## STAT5A – Signal transducer and activator of transcription in Gallus gallus

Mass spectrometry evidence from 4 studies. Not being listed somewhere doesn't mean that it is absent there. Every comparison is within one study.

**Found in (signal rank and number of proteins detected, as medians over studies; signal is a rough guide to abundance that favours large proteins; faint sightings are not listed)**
DT40 cells | #1300 of 4100 (1 study)
bursa of Fabricius (Gallus gallus with Reticuloendotheliosis virus) | #1600 of 5600 (1 study)
midbrain | #2900 of 5800 (1 study)
brain | #3100 of 6300 (1 study)

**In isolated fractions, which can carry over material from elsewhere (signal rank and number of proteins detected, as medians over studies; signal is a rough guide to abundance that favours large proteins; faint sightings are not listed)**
DT40 cells, chromatin | #630 of 4200 (1 study)